## Protein abundance in dark-adapted Arabidopsis thaliana 2-Cys peroxiredoxin a/b double mutant plants [1-262 of 10222]

Three-week-old Arabidopsis plants lacking both chloroplast 2-Cys peroxiredoxins A and B were sampled in the dark. These thiol peroxidases use hydrogen peroxide to oxidize chloroplast proteins, including thioredoxins, and are usually thought to counter light-driven reduction of thiol-regulated enzymes. In this study, however, significantly fewer cysteines were either reduced or oxidized in the mutant during the shift to light. This suggests the peroxiredoxins shape both the reductive and the oxidative signal. Proteins were acid-precipitated, and cysteines were differentially labelled with light and heavy N-ethylmaleimide according to their redox state. The protein-level abundances here reflect total protein content.

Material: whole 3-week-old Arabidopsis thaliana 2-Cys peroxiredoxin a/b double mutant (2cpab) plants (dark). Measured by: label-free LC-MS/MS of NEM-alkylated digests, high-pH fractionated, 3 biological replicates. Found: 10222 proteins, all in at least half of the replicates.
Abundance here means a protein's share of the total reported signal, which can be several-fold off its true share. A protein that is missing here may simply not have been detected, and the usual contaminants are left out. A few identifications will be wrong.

| gene | accession | protein name | abundance (ppm) |
| --- | --- | --- | --- |
| rbcL | O03042 | Ribulose bisphosphate carboxylase large chain | 20000 |
| RBCS-1A | P10795 | Ribulose bisphosphate carboxylase small subunit 1A, chloroplastic | 17000 |
| RCA | P10896 | Ribulose bisphosphate carboxylase/oxygenase activase, chloroplastic | 15000 |
| PSAF | Q9SHE8 | Photosystem I reaction center subunit III, chloroplastic | 8900 |
| LHCB5 | Q9XF89 | Chlorophyll a-b binding protein CP26, chloroplastic | 8900 |
| PGK1 | Q9LD57 | Phosphoglycerate kinase 1, chloroplastic | 8000 |
| PSBP1 | Q42029 | Oxygen-evolving enhancer protein 2-1, chloroplastic | 8000 |
| LHCB4.1 | Q07473 | Chlorophyll a-b binding protein CP29.1, chloroplastic | 7500 |
| RBCS3B | F4KA76 | Ribulose bisphosphate carboxylase small subunit, chloroplastic | 7300 |
| atpB | P19366 | ATP synthase subunit beta, chloroplastic | 6800 |
| ACD32.1 | Q208N7 | Alpha-crystallin domain 32.1 | 6800 |
| LHCA3 | Q9SY97 | Photosystem I chlorophyll a/b-binding protein 3-1, chloroplastic | 4800 |
| RBG7 | Q03250 | Glycine-rich RNA-binding protein 7 | 4500 |
| PSAN | P49107 | Photosystem I reaction center subunit N, chloroplastic | 4500 |
| CP31A | Q04836 | 31 kDa ribonucleoprotein, chloroplastic | 4400 |
| CHLOROPHYLL | Q9LMQ2 | Chlorophyll a-b binding protein, chloroplastic | 4300 |
| LHCA4 | P27521 | Chlorophyll a-b binding protein 4, chloroplastic | 4300 |
| PSBS | Q9XF91 | Photosystem II 22 kDa protein, chloroplastic | 4200 |
| RBCS-1B | P10796 | Ribulose bisphosphate carboxylase small subunit 1B, chloroplastic | 4100 |
| CYP20-3 | P34791 | Peptidyl-prolyl cis-trans isomerase CYP20-3, chloroplastic | 4000 |
| petC | Q9ZR03 | Cytochrome b6-f complex iron-sulfur subunit, chloroplastic | 4000 |
| FLAP1 | Q8RWI0 | FLUCTUATING-LIGHT-ACCLIMATION protein 1, chloroplastic | 3900 |
| LHCA1 | A8MS75 | Chlorophyll a-b binding protein, chloroplastic | 3800 |
| psbE | P56779 | Cytochrome b559 subunit alpha | 3500 |
| extA | Q39100 | Bifunctional inhibitor/lipid-transfer protein/seed storage 2S albumin superfamily protein | 3400 |
| GAPB | P25857 | Glyceraldehyde-3-phosphate dehydrogenase GAPB, chloroplastic | 3400 |
| A1 | P0DH99 | Elongation factor 1-alpha 1 | 3400 |
| RPS18A | P34788 | Small ribosomal subunit protein uS13z/uS13y/uS13x | 3300 |
| ATPC1 | Q01908 | ATP synthase gamma chain 1, chloroplastic | 3200 |
| atpF | P56759 | ATP synthase subunit b, chloroplastic | 3200 |
| GSTF9 | O80852 | Glutathione S-transferase F9 | 3100 |
| GSTF2 | P46422 | Glutathione S-transferase F2 | 3000 |
| PSAL | A0A1P8B6D0 | PSI subunit V | 2900 |
| CPN20 | O65282 | 20 kDa chaperonin, chloroplastic | 2900 |
| PSBO1 | P23321 | Oxygen-evolving enhancer protein 1-1, chloroplastic | 2900 |
| APX1 | Q05431 | L-ascorbate peroxidase 1, cytosolic | 2900 |
| CP29B | Q9ZUU4 | RNA-binding protein CP29B, chloroplastic | 2900 |
| FSD1 | P21276 | Superoxide dismutase [Fe] 1, chloroplastic | 2900 |
| At1g32060 | P25697 | Phosphoribulokinase, chloroplastic | 2900 |
| GLDP2 | O80988 | Glycine dehydrogenase (decarboxylating) 2, mitochondrial | 2800 |
| TGG1 | P37702 | Myrosinase 1 | 2800 |
| BCA1 | P27140 | Beta carbonic anhydrase 1, chloroplastic | 2700 |
| petA | P56771 | Cytochrome f | 2700 |
| TUFA | P17745 | Elongation factor Tu, chloroplastic | 2700 |
| RPL23AB | A8MS83 | Ribosomal protein L23AB | 2600 |
| At3g55800 | P46283 | Sedoheptulose-1,7-bisphosphatase, chloroplastic | 2600 |
| NDK1 | P39207 | Nucleoside diphosphate kinase 1 | 2400 |
| GAPA1 | P25856 | Glyceraldehyde-3-phosphate dehydrogenase GAPA1, chloroplastic | 2400 |
| TKL-1 | Q8RWV0 | Transketolase-1, chloroplastic | 2400 |
| HBT | A0A1P8AXY8 | CDC27 family protein | 2400 |
| FBA1 | Q9SJU4 | Fructose-bisphosphate aldolase 1, chloroplastic | 2300 |
| At1g07660 | P59259 | Histone H4 | 2300 |
| ATPD | Q9SSS9 | ATP synthase subunit delta, chloroplastic | 2300 |
| RPL14B | Q9T043 | Large ribosomal subunit protein eL14y | 2200 |
| GER3 | P94072 | Germin-like protein subfamily 3 member 3 | 2200 |
| GLN2 | Q43127 | Glutamine synthetase, chloroplastic/mitochondrial | 2200 |
| SHM1 | Q9SZJ5 | Serine hydroxymethyltransferase 1, mitochondrial | 2200 |
| PDE334 | Q42139 | AT4g32260/F10M6_100 | 2200 |
| At2g42960 | Q9SJG2 | Probable receptor-like protein kinase At2g42960 | 2100 |
| DRT112 | P42699 | Plastocyanin major isoform, chloroplastic | 2100 |
| LHCA2 | Q9SYW8 | Photosystem I chlorophyll a/b-binding protein 2, chloroplastic | 2100 |
| MCL19.3 | A0A1P8B9B1 | Crooked neck protein, putative / cell cycle protein | 2100 |
| emb2171 | F4J3P1 | Ribosomal protein L14p/L23e family protein | 2100 |
| APC7 | Q8VY89 | Anaphase-promoting complex subunit 7 | 2100 |
| RPSaA | Q08682 | Small ribosomal subunit protein uS2z | 2100 |
| CRB | A0A1P8ATL2 | Chloroplast RNA binding protein | 2100 |
| RPS9B | Q9LXG1 | Small ribosomal subunit protein uS4z | 2000 |
| CTIMC | P48491 | Triosephosphate isomerase, cytosolic | 2000 |
| CCH | O82089 | Copper transport protein CCH | 2000 |
| rps4 | P56799 | Small ribosomal subunit protein uS4c | 2000 |
| At2g10940 | Q9SKI0 | At2g10940/F15K19.1 | 2000 |
| GLP1 | P94040 | Germin-like protein subfamily 3 member 1 | 1900 |
| PSAK | Q9SUI5 | Photosystem I reaction center subunit psaK, chloroplastic | 1900 |
| At1g03680 | O48737 | Thioredoxin M1, chloroplastic | 1900 |
| CP29A | Q43349 | 29 kDa ribonucleoprotein, chloroplastic | 1900 |
| HHO5 | F4JRB0 | Transcription factor HHO5 | 1800 |
| RPL11 | Q9MAP3 | Large ribosomal subunit protein uL11c | 1800 |
| GRF1 | P42643 | 14-3-3-like protein GF14 chi | 1800 |
| FBA2 | Q944G9 | Fructose-bisphosphate aldolase 2, chloroplastic | 1800 |
| LHCB4.2 | Q9XF88 | Chlorophyll a-b binding protein CP29.2, chloroplastic | 1800 |
| At4g01020 | P0CE10 | ATP-dependent RNA helicase DEAH11, chloroplastic | 1800 |
| GLO2 | Q9LRS0 | Glycolate oxidase 2 | 1800 |
| psbD | P56761 | Photosystem II D2 protein | 1700 |
| CYCLASE3 | Q94LA9 | Cyclase-like protein 3 | 1700 |
| MDH1 | P93819 | Malate dehydrogenase 1, cytoplasmic | 1700 |
| RPS2C | P49688 | Small ribosomal subunit protein uS5x | 1700 |
| psbA | P83755 | Photosystem II protein D1 | 1700 |
| ACR11 | Q9FZ47 | ACT domain-containing protein ACR11 | 1600 |
| ZAT12 | Q42410 | Zinc finger protein ZAT12 | 1600 |
| psaD1 | Q9S7H1 | Photosystem I reaction center subunit II-1, chloroplastic | 1600 |
| RPL9 | P25864 | Large ribosomal subunit protein bL9c | 1600 |
| atpE | P09468 | ATP synthase epsilon chain, chloroplastic | 1600 |
| ELF5A-2 | Q93VP3 | Eukaryotic translation initiation factor 5A-2 | 1600 |
| RGGC | Q9LVT8 | RGG repeats nuclear RNA binding protein C | 1500 |
| At5g58100 | F4KDI6 | Transmembrane protein | 1500 |
| NDPK2 | O64903 | Nucleoside diphosphate kinase II, chloroplastic | 1500 |
| ENO2 | P25696 | Bifunctional enolase 2/transcriptional activator | 1500 |
| GSTF8 | Q96266 | Glutathione S-transferase F8, chloroplastic | 1500 |
| RPL7B | P60040 | Large ribosomal subunit protein uL30y | 1500 |
| psbB | P56777 | Photosystem II CP47 reaction center protein | 1500 |
| BGLU18 | Q9SE50 | Beta-D-glucopyranosyl abscisate beta-glucosidase | 1500 |
| CPN60A1 | P21238 | Chaperonin 60 subunit alpha 1, chloroplastic | 1500 |
| PSBQ2 | Q41932 | Oxygen-evolving enhancer protein 3-2, chloroplastic | 1500 |
| rps7-A | P61841 | Small ribosomal subunit protein uS7cz/uS7cy | 1500 |
| GDH3 | Q9LQL0 | Glycine cleavage system H protein 3, mitochondrial | 1400 |
| TCTP1 | P31265 | Translationally-controlled tumor protein 1 | 1400 |
| RPS9 | Q9XJ27 | Small ribosomal subunit protein uS9c | 1400 |
| RPL24 | P92959 | Large ribosomal subunit protein uL24c | 1400 |
| CAT2 | P25819 | Catalase-2 | 1400 |
| CP33 | Q39061 | RNA-binding protein CP33, chloroplastic | 1400 |
| TRXM2 | Q9SEU8 | Thioredoxin M2, chloroplastic | 1400 |
| rpl2-A | P56791 | Large ribosomal subunit protein uL2cz/uL2cy | 1400 |
| rps8 | P56801 | Small ribosomal subunit protein uS8c | 1400 |
| CYP18-4 | Q42406 | Peptidyl-prolyl cis-trans isomerase CYP18-4 | 1400 |
| THF1 | Q9SKT0 | Protein THYLAKOID FORMATION 1, chloroplastic | 1400 |
| DL3925W | Q6NM52 | 60S ribosome subunit biogenesis protein NIP7 homolog | 1300 |
| RPS17 | P16180 | Small ribosomal subunit protein uS17c | 1300 |
| RPS8A | Q93VG5 | Small ribosomal subunit protein eS8z | 1300 |
| PSBO2 | Q9S841 | Oxygen-evolving enhancer protein 1-2, chloroplastic | 1300 |
| PSAH2 | Q9SUI6 | Photosystem I reaction center subunit VI-2, chloroplastic | 1300 |
| At2g37660 | O80934 | Uncharacterized protein At2g37660, chloroplastic | 1300 |
| RPI3 | Q9S726 | Probable ribose-5-phosphate isomerase 3, chloroplastic | 1300 |
| RPL28A | O82204 | Large ribosomal subunit protein eL28z | 1300 |
| GSTU20 | Q8L7C9 | Glutathione S-transferase U20 | 1300 |
| PRXQ | Q9LU86 | Peroxiredoxin Q, chloroplastic | 1300 |
| MS1 | O50008 | 5-methyltetrahydropteroyltriglutamate--homocysteine methyltransferase 1 | 1300 |
| RIBA1 | P47924 | Bifunctional riboflavin biosynthesis protein RIBA 1, chloroplastic | 1300 |
| PSRP2 | Q8VYM4 | Small ribosomal subunit protein cS22 | 1300 |
| TROL | A0A1P8B8J7 | Thylakoid rhodanese-like protein | 1300 |
| petB | P56773 | Cytochrome b6 | 1300 |
| RPS28A | Q9SR73 | Small ribosomal subunit protein eS28z/eS28y | 1200 |
| PSAG | Q9S7N7 | Photosystem I reaction center subunit V, chloroplastic | 1200 |
| FBA8 | Q9LF98 | Fructose-bisphosphate aldolase 8, cytosolic | 1200 |
| GLO1 | Q9LRR9 | Glycolate oxidase 1 | 1200 |
| RPS15 | F4I472 | Cytosolic ribosomal protein S15 | 1200 |
| rpl14 | P56792 | Large ribosomal subunit protein uL14c | 1200 |
| At5g19510 | Q9SCX3 | Elongation factor 1-beta 2 | 1200 |
| At3g15360 | Q9SEU6 | Thioredoxin M4, chloroplastic | 1200 |
| At1g11860 | A0A2H1ZEA9 | Aminomethyltransferase | 1200 |
| RIDA | A0A1I9LS34 | Endoribonuclease L-PSP family protein | 1200 |
| RPL10 | Q9FY50 | Large ribosomal subunit protein uL10c | 1200 |
| RPL1 | Q9LY66 | Large ribosomal subunit protein uL1c | 1200 |
| RPL4D | P49691 | Large ribosomal subunit protein uL4y | 1200 |
| PI4KG7 | Q9SI52 | Phosphatidylinositol 4-kinase gamma 7 | 1200 |
| CSP41A | Q9LYA9 | Chloroplast stem-loop binding protein of 41 kDa a, chloroplastic | 1200 |
| RPS13 | P42732 | Small ribosomal subunit protein uS13c | 1200 |
| LHCB3 | Q9S7M0 | Chlorophyll a-b binding protein 3, chloroplastic | 1200 |
| RPE | Q9SAU2 | Ribulose-5-phosphate-3-epimerase, chloroplastic | 1200 |
| CPN60B1 | P21240 | Chaperonin 60 subunit beta 1, chloroplastic | 1100 |
| BXL7 | Q9SGZ5 | Probable beta-D-xylosidase 7 | 1100 |
| RPL15 | P25873 | Large ribosomal subunit protein uL15c | 1100 |
| RPL13 | Q9SYL9 | Large ribosomal subunit protein uL13c | 1100 |
| ESM1 | Q9LJG3 | GDSL esterase/lipase ESM1 | 1100 |
| GSTU19 | Q9ZRW8 | Glutathione S-transferase U19 | 1100 |
| RPL5 | O04603 | Large ribosomal subunit protein uL5c | 1100 |
| At1g60095 | A0A1P8APM0 | Mannose-binding lectin superfamily protein | 1100 |
| PDX13 | Q8L940 | Pyridoxal 5'-phosphate synthase subunit PDX1.3 | 1100 |
| OEP21B | Q9FPG2 | Outer envelope pore protein 21B, chloroplastic | 1100 |
| RPL31 | Q9FWS4 | Large ribosomal subunit protein bL31c | 1100 |
| AT5G65950 | F4JXM9 | Trafficking protein particle complex subunit-like protein | 1100 |
| F22O6_120 | Q9SVD1 | At3g52500 | 1100 |
| At4g23670 | Q9SUR0 | AT4G23670 protein | 1100 |
| psbC | P56778 | Photosystem II CP43 reaction center protein | 1100 |
| RPL3A | Q9SKX4 | Large ribosomal subunit protein uL3c | 1100 |
| RPS15AA | P42798 | Small ribosomal subunit protein uS8z/uS8w | 1100 |
| RPL6A | Q9FZ76 | Large ribosomal subunit protein eL6z | 1100 |
| psaB | P56767 | Photosystem I P700 chlorophyll a apoprotein A2 | 1100 |
| HSP70-7 | Q9LTX9 | Heat shock 70 kDa protein 7, chloroplastic | 1100 |
| MRH10.13 | Q9FNC4 | HAD superfamily, subfamily IIIB acid phosphatase | 1000 |
| RPL4A | Q9SF40 | Large ribosomal subunit protein uL4z | 1000 |
| LFNR1 | Q9FKW6 | Ferredoxin--NADP reductase, leaf isozyme 1, chloroplastic | 1000 |
| At1g54780 | Q9ZVL6 | UPF0603 protein At1g54780, chloroplastic | 1000 |
| RPL18 | Q9SX68 | Large ribosomal subunit protein uL18c | 1000 |
| rpl16 | P56793 | Large ribosomal subunit protein uL16c | 1000 |
| P23-1 | F4JHJ0 | Co-chaperone protein p23 | 990 |
| PMDH2 | F4KDZ4 | Malate dehydrogenase | 980 |
| RPL11B | P42794 | Large ribosomal subunit protein uL5y/uL5x/uL5w | 980 |
| GGAT1 | Q9LR30 | Glutamate--glyoxylate aminotransferase 1 | 980 |
| LEC | Q9LJR2 | Lectin-like protein LEC | 960 |
| RPS20 | Q9ASV6 | Small ribosomal subunit protein bS20c | 960 |
| HPR | Q9C9W5 | Glycerate dehydrogenase HPR, peroxisomal | 960 |
| rps5 | P93014 | Small ribosomal subunit protein uS5c | 960 |
| TIM | Q9SKP6 | Triosephosphate isomerase, chloroplastic | 950 |
| rps12-A | P62126 | Small ribosomal subunit protein uS12cz/uS12cy | 950 |
| CLPC1 | Q9FI56 | Chaperone protein ClpC1, chloroplastic | 950 |
| RPL27 | Q9FLN4 | Large ribosomal subunit protein bL27c | 940 |
| RPS6A | O48549 | Small ribosomal subunit protein eS6z | 940 |
| RBG8 | Q03251 | Glycine-rich RNA-binding protein 8 | 930 |
| GDPDL1 | Q7Y208 | Glycerophosphodiester phosphodiesterase GDPDL1 | 930 |
| psaC | P62090 | Photosystem I iron-sulfur center | 930 |
| At5g47030 | Q96252 | ATP synthase subunit delta', mitochondrial | 930 |
| DL3545W | A8MS28 | Ribosomal L27e protein family | 920 |
| CPN10-2 | O80504 | 10 kDa chaperonin 2, chloroplastic | 920 |
| At5g13450 | Q96251 | ATP synthase subunit O, mitochondrial | 910 |
| TL29 | A0A1P8B8W6 | Ascorbate peroxidase 4 | 910 |
| GSTF6 | P42760 | Glutathione S-transferase F6 | 900 |
| VHA-a3 | Q8W4S4 | V-type proton ATPase subunit a3 | 900 |
| MLP423 | Q93VR4 | MLP-like protein 423 | 900 |
| HSP70-6 | Q9STW6 | Heat shock 70 kDa protein 6, chloroplastic | 900 |
| RPL17 | Q9M385 | Large ribosomal subunit protein bL17c | 890 |
| AED3 | O04496 | Aspartyl protease AED3 | 890 |
| THI1 | Q38814 | Thiamine thiazole synthase, chloroplastic | 880 |
| HTR2 | P59226 | Histone H3.1 | 880 |
| At4g02530 | O22773 | Thylakoid lumenal 16.5 kDa protein, chloroplastic | 880 |
| RPL26A | P51414 | Large ribosomal subunit protein uL24z | 870 |
| petD | P56774 | Cytochrome b6-f complex subunit 4 | 870 |
| PSRP5 | Q9LER7 | Large ribosomal subunit protein cL37 | 870 |
| GAPA-2 | A0A1P8APR6 | Glyceraldehyde-3-phosphate dehydrogenase | 860 |
| PPA6 | Q9LXC9 | Soluble inorganic pyrophosphatase 6, chloroplastic | 860 |
| RPS5B | P51427 | Small ribosomal subunit protein uS7y | 860 |
| RPS10B | Q9FFS8 | Small ribosomal subunit protein eS10y | 860 |
| ATPA | P92549 | ATP synthase subunit alpha, mitochondrial | 840 |
| PRXIIE | Q949U7 | Peroxiredoxin-2E, chloroplastic | 840 |
| F5D14.10 | Q9LQM5 | F5D14.10 protein | 830 |
| RPL6 | O23049 | Large ribosomal subunit protein uL6c | 830 |
| ATG1A | Q94C95 | Serine/threonine-protein kinase ATG1a | 830 |
| CYP19-1 | Q38900 | Peptidyl-prolyl cis-trans isomerase CYP19-1 | 830 |
| GRF6 | P48349 | 14-3-3-like protein G-BOX factor 14 lambda | 820 |
| TGG2 | Q9C5C2 | Myrosinase 2 | 820 |
| RPS16B | Q9M8X9 | Small ribosomal subunit protein uS9y | 810 |
| OASA1 | P47998 | Cysteine synthase 1 | 810 |
| PETs | Q9SZD6 | Polyprotein of EF-Ts, chloroplastic | 810 |
| GSTF10 | P42761 | Glutathione S-transferase F10 | 810 |
| RPS12A | Q9S9P1 | Small ribosomal subunit protein eS12z | 800 |
| RPL22B | Q9M9W1 | Large ribosomal subunit protein eL22z | 800 |
| ACT2 | Q96292 | Actin-2 | 800 |
| LOS1 | Q9ASR1 | Elongation factor 2 | 790 |
| BGLU23 | Q9SR37 | Beta-glucosidase 23 | 790 |
| At1g09310 | Q9ZPZ4 | T31J12.3 protein | 780 |
| CSP2 | Q41188 | Cold shock protein 2 | 780 |
| FTSH2 | O80860 | ATP-dependent zinc metalloprotease FTSH 2, chloroplastic | 780 |
| At3g04920 | A0A1I9LMY7 | 40S ribosomal protein S24 | 770 |
| CLPP5 | Q9S834 | ATP-dependent Clp protease proteolytic subunit 5, chloroplastic | 770 |
| rpl20 | P56794 | Large ribosomal subunit protein bL20c | 770 |
| RPS7C | Q8LD03 | Small ribosomal subunit protein eS7x | 760 |
| VTE3 | Q9LY74 | 2-methyl-6-phytyl-1,4-hydroquinone methyltransferase, chloroplastic | 760 |
| At5g39570 | Q9FKA5 | Uncharacterized protein At5g39570 | 760 |
| rps18 | P56807 | Small ribosomal subunit protein bS18c | 760 |
| CYP38 | Q9SSA5 | Peptidyl-prolyl cis-trans isomerase CYP38, chloroplastic | 750 |
| FKBP16-3 | O22870 | Peptidyl-prolyl cis-trans isomerase FKBP16-3, chloroplastic | 750 |
| FBA5 | O65581 | Fructose-bisphosphate aldolase 5, cytosolic | 750 |
| CRT1 | O04151 | Calreticulin-1 | 740 |
| MOJ9.20 | F4K5B9 | Eukaryotic aspartyl protease family protein | 740 |
| At3g58610 | Q05758 | Ketol-acid reductoisomerase, chloroplastic | 740 |
| AKR2 | F4JN13 | Ankyrin repeat-containing protein 2 | 740 |
| rps11 | P56802 | Small ribosomal subunit protein uS11c | 730 |
| RPS16-1 | O65686 | Small ribosomal subunit protein bS16cy | 730 |
| RRF | Q9M1X0 | Ribosome-recycling factor, chloroplastic | 730 |
| RPL28C | Q9M0E2 | Large ribosomal subunit protein eL28y | 720 |
| PTAC16 | Q9STF2 | Protein PLASTID TRANSCRIPTIONALLY ACTIVE 16, chloroplastic | 710 |
| AT1G62780 | Q8VY70 | Dimethylallyl, adenosine tRNA methylthiotransferase | 710 |
| RPL22C | Q9FE58 | Large ribosomal subunit protein eL22y | 710 |
| RPS11A | P16181 | Small ribosomal subunit protein uS17z | 710 |
| KUA1 | Q9LVS0 | Transcription factor KUA1 | 710 |
| At2g21870 | Q9SJ12 | Probable ATP synthase 24 kDa subunit, mitochondrial | 710 |
| At4g22670 | Q93YR3 | FAM10 family protein At4g22670 | 700 |
| RPS16A | Q9SK22 | Small ribosomal subunit protein uS9z | 700 |
| HOL1 | A0A2H1ZE37 | HARMLESS TO OZONE LAYER 1 | 700 |
| emb2004 | Q93ZV8 | RNI-like superfamily protein | 700 |
| ANL2 | Q0WV12 | Homeobox-leucine zipper protein ANTHOCYANINLESS 2 | 700 |
| At2g44120 | F4IT48 | Ribosomal protein L30/L7 family protein | 700 |
| At5g65350 | Q9FKQ3 | Histone H3-like 5 | 690 |

The most abundant proteins are Rubisco, Rubisco activase, photosystem and light-harvesting subunits, and chloroplast ATP synthase. Several thiol-regulated Calvin–Benson cycle enzymes also rank high, including GAPB, phosphoribulokinase and sedoheptulose-1,7-bisphosphatase. So do the antioxidant enzymes cytosolic ascorbate peroxidase APX1 and chloroplast Fe superoxide dismutase FSD1.